# mmi1 RNA binding exosome specificity factor Mmi1 in Schizosaccharomyces pombe

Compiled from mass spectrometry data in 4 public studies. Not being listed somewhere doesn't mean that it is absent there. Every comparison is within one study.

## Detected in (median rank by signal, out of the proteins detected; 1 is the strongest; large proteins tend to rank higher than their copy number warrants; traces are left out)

• cultured cells [rank 1400 of 3000 (2 studies, 1200 to 1700)]

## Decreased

• culture medium of Schizosaccharomyces pombe cells grown in defined synthetic medium for 12 h; phosphate starvation for 12 h vs phosphate-replete medium: 1.6× (n=3)

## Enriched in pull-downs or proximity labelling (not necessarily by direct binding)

• anti-GFP pull-downs from fission yeast cells; Hap2-GFP pull-down vs untagged control: quantified only in Hap2-GFP bait (n=3)